# C44C1.6 – Neuropeptide-Like Protein, Caenorhabditis elegans [Q8MQA5]

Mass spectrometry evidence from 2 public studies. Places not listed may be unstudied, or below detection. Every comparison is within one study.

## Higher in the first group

UV-B (60 mJ/cm2, 6 h) vs mock treatment — whole L1 larvae of Caenorhabditis elegans (wild type N2) — 6-fold (n=5)
UV-B (60 mJ/cm2, 6 h) vs mock treatment — whole L1 larvae of Caenorhabditis elegans lin-52(n771) mutants — 4-fold (n=5)
added Sip1 vs no added chaperone — soluble fraction of lysate from non-synchronized hsp-17 deletion Caenorhabditis elegans heated at 37 °C — 2.8-fold (n=4)